== ITGA1 – Integrin subunit alpha 1, Canis lupus ==

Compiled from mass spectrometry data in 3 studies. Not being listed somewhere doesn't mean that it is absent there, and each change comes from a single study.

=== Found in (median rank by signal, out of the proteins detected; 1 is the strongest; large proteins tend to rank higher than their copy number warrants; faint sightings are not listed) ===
- mammary tumor | #1300 of 2000 (1 study)
- endothelial colony-forming cells | #3800 of 7200 (1 study)

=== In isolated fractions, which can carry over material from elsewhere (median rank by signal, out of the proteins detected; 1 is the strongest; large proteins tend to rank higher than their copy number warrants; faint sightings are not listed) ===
- dog uterine stromal cells, extracellular vesicles | #350 of 2200 (1 study)